# Bacillus subtilis glpF Glycerol uptake facilitator protein

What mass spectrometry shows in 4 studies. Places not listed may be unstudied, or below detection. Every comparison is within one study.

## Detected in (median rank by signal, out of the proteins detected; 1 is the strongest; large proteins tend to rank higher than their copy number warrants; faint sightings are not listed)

  cultured cells; rank 550 of 1800 (3 studies, 510 to 670)
  pellicle biofilm; rank 1200 of 2500 (1 study)

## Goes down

  rsbRA and rsbS stop codons with other stressosome component deletions vs wild type, untreated [Bacillus subtilis PY79 cells with stop codons in rsbRA and rsbS and deletion of other stressosome components vs Bacillus subtilis PY79 wild-type cells]: quantified only in WT untreated (n=3)